Proteome of Enterocloster gut bacteria cultured anaerobically with DMSO vehicle [1-409 of 818]

Enterocloster species are anaerobic gut bacteria, and some of them remove hydroxyl groups from urolithins, the metabolites gut microbes make from dietary ellagitannins. These cultures of E. asparagiformis, E. citroniae and E. pacaense were exposed to the DMSO vehicle for 4 h as the control for urolithin M6 treatment, then lysed by sonication. Proteins were identified against a combined database of the three genomes, so closely related proteins cannot always be assigned to one species.

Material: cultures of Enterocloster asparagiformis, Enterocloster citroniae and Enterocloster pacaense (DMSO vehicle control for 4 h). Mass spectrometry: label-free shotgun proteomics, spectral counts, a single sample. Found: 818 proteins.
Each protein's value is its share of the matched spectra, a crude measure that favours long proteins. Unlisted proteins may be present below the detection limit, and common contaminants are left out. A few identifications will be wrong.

| Symbol | Name | Share (%) |
| --- | --- | --- |
| ABID13_002364 | Glucan-binding YG repeat protein | 3.6 |
| nifJ | Pyruvate:ferredoxin oxidoreductase | 3.3 |
| adhE | Aldehyde-alcohol dehydrogenase | 2.6 |
| groL | Chaperonin GroEL | 1.7 |
| pgk | Phosphoglycerate kinase | 1.3 |
| ABID13_002836 | Uroporphyrinogen decarboxylase | 1.3 |
| gap | Glyceraldehyde-3-phosphate dehydrogenase | 1 |
| dnaK | Chaperone protein DnaK | 0.99 |
| ABID13_005285 | Tryptophanase | 0.93 |
| pckA | Phosphoenolpyruvate carboxykinase (ATP) | 0.87 |
| fusA | Elongation factor G | 0.85 |
| ABID13_002831 | Glyoxylate carboligase | 0.84 |
| rpoB | DNA-directed RNA polymerase subunit beta | 0.82 |
| rpoC | DNA-directed RNA polymerase subunit beta' | 0.82 |
| ABID13_000051 | D-galactose/methyl-galactoside binding periplasmic protein MglB | 0.75 |
| ABID13_001889 | NADH peroxidase | 0.71 |
| tuf | Elongation factor Tu | 0.7 |
| ispH | 4-hydroxy-3-methylbut-2-enyl diphosphate reductase | 0.69 |
| ABID13_005335 | Glutamate dehydrogenase | 0.64 |
| fba | Class II fructose-1,6-bisphosphate aldolase | 0.62 |
| ABID13_002155 | Phosphotransferase | 0.61 |
| ABID13_002388 | Phosphoglucomutase | 0.59 |
| ABID13_002835 | UPF0597 protein ABID13_002835 | 0.56 |
| ABID13_002182 | DNA-binding protein HU-beta | 0.55 |
| rplE | Large ribosomal subunit protein uL5 | 0.54 |
| rpsE | Small ribosomal subunit protein uS5 | 0.54 |
| ABID13_001954 | Formate acetyltransferase | 0.52 |
| tsf | Elongation factor Ts | 0.51 |
| ABID13_000168 | Flavorubredoxin | 0.5 |
| ppdK | Pyruvate, phosphate dikinase | 0.48 |
| infB | Translation initiation factor IF-2 | 0.48 |
| WMQ36_02005 | D-ribose ABC transporter substrate-binding protein | 0.48 |
| GPL26_29645 | Argininosuccinate lyase | 0.47 |
| ABID13_002833 | Sugar phosphate isomerase/epimerase | 0.47 |
| rpmA | Large ribosomal subunit protein bL27 | 0.46 |
| rpsD | Small ribosomal subunit protein uS4 | 0.45 |
| atpA | V-type ATP synthase alpha chain | 0.44 |
| pgi | Glucose-6-phosphate isomerase | 0.43 |
| rpsC | Small ribosomal subunit protein uS3 | 0.41 |
| ABID13_001890 | Rubrerythrin | 0.39 |
| ABID13_000391 | Carbohydrate diacid regulator | 0.38 |
| secA | Protein translocase subunit SecA | 0.38 |
| rpsB | Small ribosomal subunit protein uS2 | 0.38 |
| rpsJ | Small ribosomal subunit protein uS10 | 0.37 |
| rplB | Large ribosomal subunit protein uL2 | 0.37 |
| leuS | Leucine--tRNA ligase | 0.37 |
| glgC | Glucose-1-phosphate adenylyltransferase | 0.37 |
| rplL | Large ribosomal subunit protein bL12 | 0.37 |
| tpiA | Triosephosphate isomerase | 0.35 |
| rny | Ribonuclease Y | 0.35 |
| thrS | Threonine--tRNA ligase | 0.35 |
| glgD | Glucose-1-phosphate adenylyltransferase | 0.33 |
| ABID13_001107 | Elongation factor G | 0.33 |
| WMQ36_30060 | Substrate-binding domain-containing protein | 0.33 |
| ABID13_003479 | NADP-reducing hydrogenase subunit HndC | 0.33 |
| rplC | Large ribosomal subunit protein uL3 | 0.32 |
| ABID13_005269 | Serine--tRNA ligase | 0.31 |
| rpsM | Small ribosomal subunit protein uS13 | 0.31 |
| rpoA | DNA-directed RNA polymerase subunit alpha | 0.3 |
| ABID13_000083 | Phosphoribosylformylglycinamidine synthase | 0.3 |
| pyk | Pyruvate kinase | 0.3 |
| ABID13_003480 | NADP-reducing hydrogenase subunit HndD | 0.3 |
| groES | Co-chaperonin GroES | 0.29 |
| rplN | Large ribosomal subunit protein uL14 | 0.29 |
| ABID13_001865 | S1 RNA-binding domain-containing protein | 0.29 |
| WMQ36_28055 | Sugar-binding protein | 0.28 |
| rpsO | Small ribosomal subunit protein uS15 | 0.28 |
| WMQ36_03220 | Glutamine synthetase III | 0.28 |
| ABID13_003484 | Flotillin | 0.28 |
| ABID13_002832 | D-2-hydroxyacid dehydrogenase | 0.27 |
| WMQ36_13990 | YgeY family selenium metabolism-linked hydrolase | 0.27 |
| rplF | Large ribosomal subunit protein uL6 | 0.27 |
| tig | Trigger factor | 0.27 |
| frr | Ribosome-recycling factor | 0.27 |
| cysS | Cysteine--tRNA ligase | 0.26 |
| pta | Phosphate acetyltransferase | 0.26 |
| rplJ | Large ribosomal subunit protein uL10 | 0.26 |
| tkt | Transketolase | 0.26 |
| ABID13_002800 | Oxaloacetate decarboxylase alpha subunit | 0.26 |
| guaB | Inosine-5'-monophosphate dehydrogenase | 0.25 |
| glyA | Serine hydroxymethyltransferase | 0.25 |
| WMQ36_22105 | MetQ/NlpA family ABC transporter substrate-binding protein | 0.25 |
| ABID13_005032 | PTS system D-glucosamine-specific IIC component | 0.25 |
| ABID13_002834 | Uroporphyrinogen decarboxylase | 0.25 |
| ilvC | Ketol-acid reductoisomerase (NADP(+)) | 0.24 |
| WMQ36_22460 | Alpha-1,4 glucan phosphorylase | 0.24 |
| rplR | Large ribosomal subunit protein uL18 | 0.24 |
| nusA | Transcription termination/antitermination protein NusA | 0.24 |
| WMQ36_09375 | Iron-containing alcohol dehydrogenase | 0.23 |
| rplA | Large ribosomal subunit protein uL1 | 0.23 |
| rplM | Large ribosomal subunit protein uL13 | 0.23 |
| ABID13_000878 | Sirohydrochlorin cobaltochelatase | 0.23 |
| ygfK | dihydrouracil dehydrogenase (NAD(+)) | 0.23 |
| ABID13_001087 | 2-dehydro-3-deoxygluconokinase | 0.23 |
| WMQ36_16915 | [FeFe] hydrogenase, group A | 0.23 |
| ygeW | Knotted carbamoyltransferase YgeW | 0.23 |
| rplV | Large ribosomal subunit protein uL22 | 0.23 |
| rplK | Large ribosomal subunit protein uL11 | 0.22 |
| WMQ36_17740 | DUF3798 domain-containing protein | 0.22 |
| metG | Methionine--tRNA ligase | 0.22 |
| ABID13_005700 | Ferredoxin | 0.22 |
| htpG | Molecular chaperone HtpG | 0.22 |
| rpsS | Small ribosomal subunit protein uS19 | 0.22 |
| gpmI | 2,3-bisphosphoglycerate-independent phosphoglycerate mutase | 0.22 |
| codY | Global transcriptional regulator CodY | 0.21 |
| leuA | 2-isopropylmalate synthase | 0.21 |
| ABID13_001544 | ABC transporter substrate-binding protein | 0.21 |
| ptsP | Phosphoenolpyruvate-protein phosphotransferase | 0.21 |
| ABID13_003562 | Extracellular solute-binding protein | 0.21 |
| rplS | Large ribosomal subunit protein bL19 | 0.21 |
| WMQ36_01985 | L-fucose/L-arabinose isomerase family protein | 0.21 |
| rplD | Large ribosomal subunit protein uL4 | 0.21 |
| aspS | Aspartate--tRNA(Asp/Asn) ligase | 0.21 |
| rplO | Large ribosomal subunit protein uL15 | 0.21 |
| GPL26_05365 | Threonine synthase | 0.21 |
| WMQ36_26795 | Aminoglycoside phosphotransferase family protein | 0.21 |
| ftsZ | Cell division protein FtsZ | 0.21 |
| guaA | GMP synthase [glutamine-hydrolyzing] | 0.2 |
| ABID13_004409 | Glutamine--tRNA ligase | 0.2 |
| pheT | Phenylalanine--tRNA ligase beta subunit | 0.2 |
| ABID13_003524 | Ferredoxin--NADP+ reductase | 0.2 |
| rplW | Large ribosomal subunit protein uL23 | 0.19 |
| WMQ36_20370 | Elongation factor G | 0.18 |
| ABID13_003432 | BMP family ABC transporter substrate-binding protein | 0.18 |
| carB | Carbamoyl phosphate synthase large chain | 0.18 |
| GPL26_19350 | Isocitrate dehydrogenase | 0.18 |
| ABID13_002804 | Acetyl-CoA carboxylase carboxyltransferase component | 0.18 |
| atpD | ATP synthase subunit beta | 0.18 |
| gyrB | DNA gyrase subunit B | 0.18 |
| gltB | Glutamate synthase (Ferredoxin) | 0.18 |
| ABID13_005167 | NDP-sugar pyrophosphorylase family protein | 0.18 |
| ABID13_001687 | GMP synthase (glutamine-hydrolyzing) | 0.18 |
| WMQ36_28045 | Galactoside ABC transporter permease | 0.17 |
| ABID13_004169 | ABC transporter substrate-binding protein | 0.17 |
| GPL26_03115 | Adenylosuccinate lyase | 0.17 |
| ABID13_002076 | FAD-dependent dehydrogenase | 0.17 |
| rplI | Large ribosomal subunit protein bL9 | 0.17 |
| tyrS | Tyrosine--tRNA ligase | 0.16 |
| treC | Alpha,alpha-phosphotrehalase | 0.16 |
| gyrA | DNA gyrase subunit A | 0.16 |
| purA | Adenylosuccinate synthetase | 0.16 |
| rsxC | Ion-translocating oxidoreductase complex subunit C | 0.16 |
| fda | Fructose-bisphosphate aldolase class 1 | 0.16 |
| rpsU | Small ribosomal subunit protein bS21 | 0.16 |
| xdhA | Xanthine dehydrogenase subunit XdhA | 0.16 |
| fsa | Probable transaldolase | 0.16 |
| GPL26_02245 | Uncharacterized protein | 0.16 |
| pyrG | CTP synthase | 0.16 |
| ABID13_001749 | PBP1b-binding outer membrane lipoprotein LpoB | 0.16 |
| ABID13_003438 | Polar amino acid transport system substrate-binding protein | 0.15 |
| ABID13_002839 | Tripartite ATP-independent transporter DctP family solute receptor | 0.15 |
| feoB | Ferrous iron transport protein B | 0.15 |
| mreB | Cell shape-determining protein MreB | 0.15 |
| ychF | Ribosome-binding ATPase YchF | 0.15 |
| WMQ36_10610 | Cytidylate kinase-like family protein | 0.15 |
| alaS | Alanine--tRNA ligase | 0.14 |
| rpsK | Small ribosomal subunit protein uS11 | 0.14 |
| WMQ36_02015 | Sugar ABC transporter ATP-binding protein | 0.14 |
| WMQ36_09415 | Glutamate synthase-related protein | 0.14 |
| galE | UDP-glucose 4-epimerase | 0.14 |
| der | GTPase Der | 0.14 |
| WMQ36_16990 | ribose-phosphate diphosphokinase | 0.14 |
| WMQ36_16865 | ATP-binding cassette domain-containing protein | 0.14 |
| rpsZ | Small ribosomal subunit protein uS14 | 0.14 |
| ABID13_002363 | Choline-binding protein | 0.14 |
| trpS | Tryptophan--tRNA ligase | 0.14 |
| rho | Transcription termination factor Rho | 0.14 |
| rplQ | Large ribosomal subunit protein bL17 | 0.13 |
| ABID13_003980 | Dinitrogenase iron-molybdenum cofactor biosynthesis protein | 0.13 |
| WMQ36_25980 | Phosphoribosylaminoimidazolecarboxamide formyltransferase | 0.13 |
| typA | Large ribosomal subunit assembly factor BipA | 0.13 |
| rplU | Large ribosomal subunit protein bL21 | 0.13 |
| WMQ36_21230 | UPF0597 protein WMQ36_21230 | 0.13 |
| WMQ36_08105 | Peptide ABC transporter substrate-binding protein | 0.13 |
| rpsF | Small ribosomal subunit protein bS6 | 0.13 |
| WMQ36_29485 | Aminotransferase class I/II-fold pyridoxal phosphate-dependent enzyme | 0.13 |
| hpt | Hypoxanthine phosphoribosyltransferase | 0.13 |
| fabK | Probable nitronate monooxygenase | 0.13 |
| clpP | ATP-dependent Clp protease proteolytic subunit | 0.13 |
| rpsH | Small ribosomal subunit protein uS8 | 0.13 |
| glgA | Glycogen synthase | 0.13 |
| WMQ36_23545 | NAD(P)/FAD-dependent oxidoreductase | 0.13 |
| purC | Phosphoribosylaminoimidazole-succinocarboxamide synthase | 0.13 |
| rpsQ | Small ribosomal subunit protein uS17 | 0.13 |
| ABID13_003709 | L-2-amino-thiazoline-4-carboxylic acid hydrolase | 0.13 |
| pnp | Polyribonucleotide nucleotidyltransferase | 0.13 |
| rpsI | Small ribosomal subunit protein uS9 | 0.13 |
| ABID13_003784 | F420-0--gamma-glutamyl ligase | 0.12 |
| eda | 2-dehydro-3-deoxyphosphogluconate aldolase/(4S)-4-hydroxy-2-oxoglutarate aldolase | 0.12 |
| rpsP | Small ribosomal subunit protein bS16 | 0.12 |
| serC | Phosphoserine aminotransferase | 0.12 |
| ABID13_005343 | Sulfonate transport system substrate-binding protein | 0.12 |
| ABID13_002463 | V/A-type H+-transporting ATPase subunit E | 0.12 |
| metK | S-adenosylmethionine synthase | 0.12 |
| pyrE | Orotate phosphoribosyltransferase | 0.12 |
| glyQS | Glycine--tRNA ligase | 0.12 |
| ABID13_000392 | Multiple sugar transport system ATP-binding protein | 0.12 |
| WMQ36_02010 | DUF2291 domain-containing protein | 0.12 |
| GPL26_07145 | S1 RNA-binding domain-containing protein | 0.12 |
| WMQ36_29710 | FprA family A-type flavoprotein | 0.12 |
| asrC | Sulfite reductase subunit C | 0.12 |
| pflB | Formate acetyltransferase | 0.11 |
| ABID13_004958 | UPF0210 protein ABID13_004958 | 0.11 |
| ABID13_000228 | D-methionine transport system substrate-binding protein | 0.11 |
| A0A3E2VF64 | Aminotransferase | 0.11 |
| xpt | Xanthine phosphoribosyltransferase | 0.11 |
| WMQ36_28050 | Ribose/galactose/methyl galactoside import ATP-binding protein | 0.11 |
| WMQ36_17300 | SDR family oxidoreductase | 0.11 |
| ABID13_000135 | Uroporphyrinogen decarboxylase | 0.11 |
| ABID13_004945 | Peptide/nickel transport system substrate-binding protein | 0.11 |
| ABID13_000477 | Alcohol dehydrogenase class IV | 0.11 |
| WMQ36_19065 | Meso-diaminopimelate D-dehydrogenase | 0.11 |
| WMQ36_09385 | Aminotransferase | 0.11 |
| topA | DNA topoisomerase 1 | 0.11 |
| WMQ36_17180 | Thiamine pyrophosphate-binding protein | 0.11 |
| rpsR | Small ribosomal subunit protein bS18 | 0.11 |
| WMQ36_12390 | RidA family protein | 0.11 |
| ABID13_001869 | NADH peroxidase | 0.11 |
| larB | NCAIR mutase (PurE)-related protein | 0.11 |
| WMQ36_14560 | Uncharacterized protein | 0.11 |
| asd | Aspartate-semialdehyde dehydrogenase | 0.11 |
| argS | Arginine--tRNA ligase | 0.11 |
| ABID13_001923 | Nucleotidyltransferase | 0.11 |
| upp | Uracil phosphoribosyltransferase | 0.11 |
| WMQ36_20070 | BMP family ABC transporter substrate-binding protein | 0.11 |
| WMQ36_17745 | Sugar ABC transporter ATP-binding protein | 0.11 |
| gltX | Glutamate--tRNA ligase | 0.11 |
| ABID13_003251 | Fucose isomerase | 0.099 |
| ABID13_002358 | Glucan-binding YG repeat protein | 0.099 |
| ABID13_001978 | Oleate hydratase | 0.099 |
| WMQ36_21285 | SPFH domain-containing protein | 0.099 |
| WMQ36_28245 | ribose-phosphate diphosphokinase | 0.099 |
| rpsG | Small ribosomal subunit protein uS7 | 0.099 |
| ftsH | ATP-dependent zinc metalloprotease FtsH | 0.099 |
| lysS | Lysine--tRNA ligase | 0.099 |
| hprK | HPr kinase/phosphorylase | 0.099 |
| WMQ36_17140 | HPr family phosphocarrier protein | 0.099 |
| WMQ36_16800 | L-2-amino-thiazoline-4-carboxylic acid hydrolase | 0.099 |
| eno | Enolase | 0.099 |
| ABID13_001511 | DAK2 domain fusion protein YloV | 0.099 |
| asrA | Anaerobic sulfite reductase subunit AsrA | 0.099 |
| WMQ36_12380 | Flavin reductase | 0.099 |
| ABID13_005589 | NifU-like protein involved in Fe-S cluster formation | 0.099 |
| ilvA | threonine ammonia-lyase | 0.099 |
| argG | Argininosuccinate synthase | 0.099 |
| ABID13_003560 | ATP-binding cassette domain-containing protein | 0.099 |
| WMQ36_00060 | ABC transporter substrate-binding protein | 0.099 |
| WMQ36_01990 | Transketolase | 0.099 |
| WMQ36_14585 | GntR family transcriptional regulator | 0.099 |
| WMQ36_07655 | Hydantoinase/oxoprolinase family protein | 0.099 |
| rpsT | Small ribosomal subunit protein bS20 | 0.099 |
| ABID13_000646 | SEC-C domain-containing protein | 0.099 |
| rex | Redox-sensing transcriptional repressor Rex | 0.099 |
| clpB | Chaperone protein ClpB | 0.099 |
| WMQ36_17705 | DUF5105 domain-containing protein | 0.099 |
| WMQ36_23550 | FAD-dependent oxidoreductase | 0.099 |
| WMQ36_24995 | Bifunctional diguanylate cyclase/phosphodiesterase | 0.092 |
| GPL26_23845 | V-type ATP synthase subunit I | 0.092 |
| ABID13_000649 | Cold-shock protein | 0.092 |
| ABID13_000050 | Ribose/galactose/methyl galactoside import ATP-binding protein | 0.092 |
| ABID13_000037 | Malate dehydrogenase (Oxaloacetate-decarboxylating) | 0.092 |
| arcC | Carbamate kinase | 0.092 |
| ABID13_003075 | Ferrous iron transport protein A | 0.092 |
| WMQ36_04110 | DUF2611 domain-containing protein | 0.092 |
| uvrA | UvrABC system protein A | 0.092 |
| dhaK | Dihydroxyacetone kinase subunit DhaK | 0.092 |
| WMQ36_28285 | Carboxyl transferase domain-containing protein | 0.092 |
| WMQ36_26675 | Galactokinase family protein | 0.092 |
| WMQ36_28870 | Amino acid ABC transporter substrate-binding protein | 0.092 |
| ABID13_001113 | Citrate synthase | 0.092 |
| ABID13_001851 | NADPH-dependent 2,4-dienoyl-CoA reductase/sulfur reductase-like enzyme/rhodanese-related sulfurtransferase | 0.085 |
| gltA | NADPH-dependent glutamate synthase | 0.085 |
| ABID13_000079 | Aspartokinase | 0.085 |
| valS | Valine--tRNA ligase | 0.085 |
| dnaA | Chromosomal replication initiator protein DnaA | 0.085 |
| proA | Gamma-glutamyl phosphate reductase | 0.085 |
| WMQ36_19640 | ABC transporter substrate-binding protein | 0.085 |
| ABID13_005388 | Inosine monophosphate cyclohydrolase | 0.085 |
| rplX | Large ribosomal subunit protein uL24 | 0.085 |
| dpaL | Diaminopropionate ammonia-lyase | 0.085 |
| WMQ36_22430 | BMP family ABC transporter substrate-binding protein | 0.085 |
| WMQ36_29860 | ABC transporter ATP-binding protein | 0.085 |
| WMQ36_16175 | Transporter substrate-binding domain-containing protein | 0.085 |
| fabG | 3-oxoacyl-[acyl-carrier-protein] reductase | 0.085 |
| ABID13_004772 | Meso-diaminopimelate D-dehydrogenase | 0.085 |
| WMQ36_20895 | S1 RNA-binding domain-containing protein | 0.085 |
| lon | Lon protease | 0.085 |
| ssb | Single-stranded DNA-binding protein | 0.085 |
| ABID13_002508 | branched-chain-amino-acid transaminase | 0.085 |
| ABID13_000252 | Uncharacterized LabA/DUF88 family protein | 0.085 |
| GPL26_04150 | Iron-sulfur cluster carrier protein | 0.078 |
| fhs | Formate--tetrahydrofolate ligase | 0.078 |
| WMQ36_10755 | BMP family protein | 0.078 |
| WMQ36_23885 | Zinc-ribbon domain-containing protein | 0.078 |
| ABID13_003796 | HPr family phosphocarrier protein | 0.078 |
| WMQ36_02350 | Basic amino acid ABC transporter substrate-binding protein | 0.078 |
| ABID13_003841 | Lysine transport system substrate-binding protein | 0.078 |
| WMQ36_09650 | Glucose PTS transporter subunit IIA | 0.078 |
| WMQ36_01995 | Transketolase C-terminal domain-containing protein | 0.078 |
| fabF | 3-oxoacyl-[acyl-carrier-protein] synthase 2 | 0.078 |
| aroF | 3-deoxy-7-phosphoheptulonate synthase | 0.078 |
| ABID13_001067 | ABC transporter permease | 0.078 |
| pepV | Dipeptidase PepV | 0.078 |
| pheS | Phenylalanine--tRNA ligase alpha subunit | 0.078 |
| ABID13_001112 | Hydratase | 0.078 |
| GPL26_23860 | V-type ATP synthase subunit C | 0.078 |
| ABID13_003807 | Zn-dependent M16 (Insulinase) family peptidase | 0.071 |
| ABID13_000764 | Selenium metabolism hydrolase | 0.071 |
| galT | Galactose-1-phosphate uridylyltransferase | 0.071 |
| WMQ36_18940 | NUMOD1 domain-containing DNA-binding protein | 0.071 |
| ABID13_004129 | Carbamate kinase | 0.071 |
| WMQ36_18890 | Phosphoribosylformylglycinamidine synthase | 0.071 |
| ABID13_000233 | Succinyl-diaminopimelate desuccinylase | 0.071 |
| hcp | Hydroxylamine reductase | 0.071 |
| ABID13_001715 | Stage 0 sporulation protein A homolog | 0.071 |
| pyrH | Uridylate kinase | 0.071 |
| ABID13_005657 | D-3-phosphoglycerate dehydrogenase | 0.071 |
| WMQ36_10645 | Twitching motility protein PilT | 0.071 |
| WMQ36_20105 | Iron-containing alcohol dehydrogenase | 0.071 |
| ABID13_000620 | Gluconate 5-dehydrogenase | 0.071 |
| proS | Proline--tRNA ligase | 0.071 |
| rpsL | Small ribosomal subunit protein uS12 | 0.071 |
| WMQ36_11880 | Phosphoglucomutase | 0.071 |
| ABID13_001893 | 6-phosphogluconolactonase | 0.071 |
| GPL26_02430 | AAA domain-containing protein | 0.071 |
| murD | UDP-N-acetylmuramoylalanine--D-glutamate ligase | 0.071 |
| ABID13_004652 | ATP-dependent DNA helicase | 0.071 |
| ABID13_002827 | Amidohydrolase | 0.071 |
| WMQ36_16770 | Diaminopimelate decarboxylase | 0.071 |
| hisD | Histidinol dehydrogenase | 0.071 |
| ABID13_001420 | O-acetylhomoserine (Thiol)-lyase | 0.071 |
| WMQ36_13755 | Thiamine pyrophosphate-dependent enzyme | 0.071 |
| WMQ36_02380 | BMP family ABC transporter substrate-binding protein | 0.071 |
| rpmC | Large ribosomal subunit protein uL29 | 0.071 |
| ABID13_002468 | HAE1 family hydrophobic/amphiphilic exporter-1 | 0.064 |
| WMQ36_18200 | Citrate synthase | 0.064 |
| WMQ36_04375 | 4Fe-4S dicluster domain-containing protein | 0.064 |
| serS | Serine--tRNA ligase | 0.064 |
| thrC | Threonine synthase | 0.064 |
| ABID13_002969 | dTDP-glucose 4,6-dehydratase | 0.064 |
| GPL26_23390 | Alcohol dehydrogenase catalytic domain-containing protein | 0.064 |
| prfA | Peptide chain release factor 1 | 0.064 |
| adk | Adenylate kinase | 0.064 |
| WMQ36_28290 | OadG family protein | 0.064 |
| GPL26_23325 | Glycerol kinase | 0.064 |
| ABID13_003071 | 3-isopropylmalate dehydratase small subunit | 0.064 |
| rnj | Ribonuclease J | 0.064 |
| WMQ36_16225 | UDP-N-acetylglucosamine pyrophosphorylase | 0.064 |
| ABID13_004018 | Glutamine synthetase | 0.064 |
| WMQ36_13630 | ABC transporter substrate-binding protein | 0.064 |
| WMQ36_21990 | YicC/YloC family endoribonuclease | 0.064 |
| khpB | RNA-binding protein KhpB | 0.064 |
| GPL26_12065 | Aldo/keto reductase | 0.064 |
| WMQ36_01480 | Stage 0 sporulation family protein | 0.064 |
| purM | Phosphoribosylformylglycinamidine cyclo-ligase | 0.064 |
| WMQ36_17030 | Fructose PTS transporter subunit IIA | 0.064 |
| aroB | 3-dehydroquinate synthase | 0.064 |
| ABID13_005588 | GGGtGRT protein | 0.064 |
| gdhA | Glutamate dehydrogenase | 0.064 |
| ABID13_001938 | Aldo/keto reductase | 0.064 |
| dnaN | Beta sliding clamp | 0.064 |
| WMQ36_26650 | DUF6465 family protein | 0.064 |
| ffh | Signal recognition particle protein | 0.064 |
| dapF | Diaminopimelate epimerase | 0.064 |
| GPL26_07535 | Cell envelope-related transcriptional attenuator domain-containing protein | 0.064 |
| ilvB | Acetolactate synthase | 0.064 |
| WMQ36_07675 | Zinc-binding alcohol dehydrogenase family protein | 0.057 |
| ABID13_001505 | Nitroreductase | 0.057 |
| ABID13_000081 | Hydrolase | 0.057 |
| WMQ36_02600 | Coenzyme F420-0:L-glutamate ligase | 0.057 |
| ABID13_002464 | V-type ATP synthase subunit K | 0.057 |
| glgB | 1,4-alpha-glucan branching enzyme GlgB | 0.057 |
| WMQ36_22655 | ABC transporter substrate-binding protein | 0.057 |
| ABID13_002638 | Thiamine-binding protein | 0.057 |
| rpmJ | Large ribosomal subunit protein bL36 | 0.057 |
| ABID13_005169 | Aldose 1-epimerase | 0.057 |
| nadE | Glutamine-dependent NAD(+) synthetase | 0.057 |
| GPL26_12075 | Isopentenyl-diphosphate delta-isomerase | 0.057 |
| ABID13_002258 | Glucan-binding YG repeat protein | 0.057 |
| ABID13_004319 | S-methylmethionine-dependent homocysteine/selenocysteine methylase | 0.057 |
| WMQ36_23835 | ATP-binding cassette domain-containing protein | 0.057 |
| WMQ36_07965 | ABC transporter substrate-binding protein | 0.057 |
| treP | PTS system trehalose-specific EIIBC component | 0.057 |
| purD | Phosphoribosylamine--glycine ligase | 0.057 |
| fucO | Lactaldehyde reductase | 0.057 |
| yhbY | RNA-binding protein | 0.057 |
| ABID13_002806 | Tat pathway signal protein | 0.057 |
| rfbA | Glucose-1-phosphate thymidylyltransferase | 0.057 |
| ABID13_001769 | 2-keto-4-pentenoate hydratase/2-oxohepta-3-ene-1,7-dioic acid hydratase in catechol pathway | 0.057 |
| araA | L-arabinose isomerase | 0.057 |
| WMQ36_29490 | Ferredoxin | 0.057 |
| WMQ36_26055 | Carbon starvation CstA family protein | 0.057 |
| atpB | V-type ATP synthase beta chain | 0.057 |
| ABID13_003630 | Tetratricopeptide repeat protein | 0.057 |
| WMQ36_17155 | Uroporphyrinogen decarboxylase family protein | 0.057 |
| ABID13_004091 | 3'-5' exoribonuclease | 0.057 |
| gltD | Glutamate synthase small subunit | 0.05 |
| WMQ36_09785 | ParB/RepB/Spo0J family partition protein | 0.05 |
| WMQ36_16795 | SDR family oxidoreductase | 0.05 |
| WMQ36_29060 | Amidophosphoribosyltransferase | 0.05 |
| rpoZ | DNA-directed RNA polymerase subunit omega | 0.05 |
| WMQ36_14610 | Peptidyl-prolyl cis-trans isomerase | 0.05 |
| WMQ36_01540 | Biotin carboxylase | 0.05 |
| polA | DNA polymerase I | 0.05 |
| asrB | Anaerobic sulfite reductase subunit AsrB | 0.05 |
| atpG | ATP synthase gamma chain | 0.05 |
| ABID13_005389 | Phosphoribosylaminoimidazolecarboxamide formyltransferase/IMP cyclohydrolase | 0.05 |
| WMQ36_11645 | Sugar phosphate nucleotidyltransferase | 0.05 |
| WMQ36_12650 | ABC transporter substrate-binding protein | 0.05 |

Fermentative anaerobic metabolism dominates the most abundant proteins: pyruvate:ferredoxin oxidoreductase, aldehyde-alcohol dehydrogenase, formate acetyltransferase and glycolytic enzymes, alongside chaperones, elongation factors and ribosomal proteins. Products of several neighbouring genes (glyoxylate carboligase, a uroporphyrinogen decarboxylase-family protein, a sugar phosphate isomerase and a DctP-family transporter) rank fairly high even without urolithin.